Title: 2-Amino-p-cresol sulfate

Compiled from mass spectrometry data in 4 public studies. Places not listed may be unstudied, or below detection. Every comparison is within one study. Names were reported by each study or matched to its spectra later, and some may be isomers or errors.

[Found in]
blood serum (Mus musculus); 3 studies
heart (Mus musculus); 1 study

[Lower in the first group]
serum of male C57BL/6 STAM-model mice at 4 weeks of age | STZ plus high-fat diet (STAM) vs control at 4 weeks of age | 12-fold (n=5)